**N-Methylleucine**

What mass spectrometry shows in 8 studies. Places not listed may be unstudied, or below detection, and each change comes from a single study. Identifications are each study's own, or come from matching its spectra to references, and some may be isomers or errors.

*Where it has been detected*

- urine (Homo sapiens): 2 studies
- jejunum lumen (Homo sapiens): 1 study
- feces (Homo sapiens): 1 study
- blood serum (Homo sapiens): 1 study
- blood plasma (Mus musculus): 1 study
- edible part (Phaseolus vulgaris): 1 study
- feces (microbial community with Homo sapiens): 1 study